Caenorhabditis elegans pgm-2 (Phosphoglucomutase-2)

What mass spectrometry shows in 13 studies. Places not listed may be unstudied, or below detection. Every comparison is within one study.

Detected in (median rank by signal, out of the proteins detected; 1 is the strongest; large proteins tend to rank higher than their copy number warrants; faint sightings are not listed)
  whole animal [#360 of 4700 (2 studies, 320 to 410)]
  embryo [#290 of 1900 (1 study)]
  whole body [#250 of 1200 (4 studies, 100 to 330)]
  whole organism [#610 of 5100 (3 studies, 370 to 700)]
  L4 larva [#360 of 1700 (1 study)]
  whole worm [#590 of 1400 (1 study)]

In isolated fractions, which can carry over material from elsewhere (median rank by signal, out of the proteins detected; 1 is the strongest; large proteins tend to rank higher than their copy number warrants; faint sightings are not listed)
  whole animal, insoluble fraction [#320 of 3900 (1 study)]

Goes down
  vhl-1(ok161) mutant vs wild type — young adult Caenorhabditis elegans worms — 1.5-fold (n=3)